## Mrps2 (Mitochondrial ribosomal protein S2) in Rattus norvegicus

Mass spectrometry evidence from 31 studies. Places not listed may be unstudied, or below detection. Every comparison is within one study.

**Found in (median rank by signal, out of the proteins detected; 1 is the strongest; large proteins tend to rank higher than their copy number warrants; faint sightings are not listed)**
INS-1E cells: rank 1900 of 10000 (1 study)
left ventricle: rank 1700 of 5400 (1 study)
right ventricle: rank 1800 of 5300 (1 study)
kidney: rank 2300 of 7300 (3 studies, 2200 to 2600)
atrial cardiomyocytes: rank 1800 of 4400 (1 study)
right atrium: rank 2200 of 5700 (1 study)
cultured neuronal cells: rank 2400 of 6300 (1 study)
left atrium: rank 2300 of 5600 (1 study)
RCS cells: rank 1800 of 3400 (1 study)
heart left ventricle: rank 1800 of 3300 (4 studies, 1500 to 2300)
kidney tubules: rank 2400 of 5900 (1 study)
NR8383 cells: rank 2700 of 6000 (1 study)
cardiac fibroblasts: rank 1900 of 2800 (1 study)
heart: rank 2700 of 5500 (4 studies, 1400 to 3000)
spinal cord: rank 3000 of 7100 (1 study)
liver: rank 2400 of 4100 (3 studies, 1800 to 3700)
cerebral cortex: rank 2400 of 3900 (1 study)
glomerulus: rank 3000 of 6200 (1 study)
cardiomyocytes: rank 2500 of 4200 (2 studies, 1700 to 3300)
bone marrow mesenchymal stromal cells: rank 3800 of 7300 (1 study)
lung: rank 3200 of 5100 (1 study)
INS-1 cells: rank 3200 of 5000 (1 study)
testis: rank 3500 of 5600 (1 study)
cortical neurons: rank 3300 of 4700 (1 study)
hippocampus: rank 5300 of 8500 (2 studies, 4700 to 6000)
primitive heart tube: rank 4900 of 7100 (1 study)

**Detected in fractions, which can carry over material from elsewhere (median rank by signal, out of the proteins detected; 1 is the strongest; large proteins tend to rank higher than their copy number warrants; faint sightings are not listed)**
INS-1E cells, membranes: rank 790 of 9300 (1 study)
liver, microsomes: rank 1200 of 5400 (1 study)
INS-1E cells, nucleus: rank 2100 of 9300 (1 study)

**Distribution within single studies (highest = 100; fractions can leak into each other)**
fractions of INS-1E cells: membranes 100, whole 32, nucleus 27

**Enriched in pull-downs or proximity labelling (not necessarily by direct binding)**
immunoprecipitates from cultured rat cardiomyocytes | vinculin pull-down vs IgG control | quantified only in Vinculin IP (n=3)

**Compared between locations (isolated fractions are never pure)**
Rattus norvegicus INS-1E cells | membrane fraction vs total lysate | 2.4× higher (n=3)
heart tissue of rats | left atrium vs left ventricle | 1.8× lower (n=3)
Rattus norvegicus | leg muscle vs kidney | 1.7× lower (n=4)
Rattus norvegicus | testis vs kidney | 2.1× lower (n=4)